Title: FLNB, Filamin B, Chlorocebus sabaeus

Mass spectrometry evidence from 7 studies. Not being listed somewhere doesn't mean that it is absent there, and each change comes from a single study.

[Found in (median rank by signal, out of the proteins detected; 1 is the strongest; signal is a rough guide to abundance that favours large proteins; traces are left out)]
- Vero E6 cells [no. 200 of 5100 (2 studies, 54 to 350)]
- COS-7 cells [no. 270 of 7900 (1 study)]
- Vero E6 cells (Chlorocebus sabaeus with Severe acute respiratory syndrome coronavirus 2) [no. 180 of 2900 (6 studies, 49 to 280)]